**SEC23IP, SEC23 interacting protein, Macaca fascicularis**

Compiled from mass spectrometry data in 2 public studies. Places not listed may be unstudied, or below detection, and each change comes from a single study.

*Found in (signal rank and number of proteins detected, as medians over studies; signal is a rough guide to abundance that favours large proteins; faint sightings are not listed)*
- liver — rank 1600 of 4300 (1 study)
- cerebral cortex — rank 2200 of 5300 (1 study)
- spinal cord — rank 3000 of 5200 (1 study)